Pseudomonas aeruginosa mgtA – Magnesium-transporting ATPase, P-type 1

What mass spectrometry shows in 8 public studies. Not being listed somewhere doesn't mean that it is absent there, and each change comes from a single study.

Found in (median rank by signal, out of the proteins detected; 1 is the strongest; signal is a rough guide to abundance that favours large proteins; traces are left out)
* pellicle biofilm	#420 of 1800 (1 study)
* cultured cells (Pseudomonas aeruginosa with Pseudomonas phage phiKZ)	#640 of 2700 (1 study)
* cultured cells (Pseudomonas aeruginosa with Pseudomonas phage WCHPA-P1)	#2100 of 3400 (1 study)

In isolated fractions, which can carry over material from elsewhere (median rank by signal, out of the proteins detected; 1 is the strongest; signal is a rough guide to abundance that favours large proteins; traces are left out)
* cultured cells, extracellular vesicles	#19 of 1200 (1 study)

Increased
* SsoPox W263I lactonase vs inactive SsoPox 5A8, in Pseudomonas aeruginosa PA14 cultures: 3.1-fold (n=4)
* SsoPox W263I plus GcL lactonases vs inactive SsoPox 5A8, in Pseudomonas aeruginosa PA14 cultures: 2.9-fold (n=4)
* 60 min vs 0 min after spectinomycin, in wild type, in Pseudomonas aeruginosa PAO1 cells grown in LB: 2.3-fold (n=3)
* transition to carbon starvation (immediately after switch) vs 48 h nitrogen starvation, in Pseudomonas aeruginosa UCBPP-PA14 cells in MOPS minimal medium: 5.3-fold (n=4)
* nutrient-replete growth vs 48 h nitrogen starvation, in Pseudomonas aeruginosa UCBPP-PA14 cells in MOPS minimal medium: 56-fold (n=4)

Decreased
* oxaborole-resistant mutant 5 vs wild type, in Pseudomonas aeruginosa cultured in LB medium to early stationary phase: 7.1-fold (n=4)
* oxaborole-resistant mutant 7 vs wild type, in Pseudomonas aeruginosa cultured in LB medium to early stationary phase: 4.7-fold (n=4)
* oxaborole-resistant mutant 10 vs wild type, in Pseudomonas aeruginosa cultured in LB medium to early stationary phase: 7.1-fold (n=4)
* oxaborole-resistant mutant 11 vs wild type, in Pseudomonas aeruginosa cultured in LB medium to early stationary phase: 4.6-fold (n=4)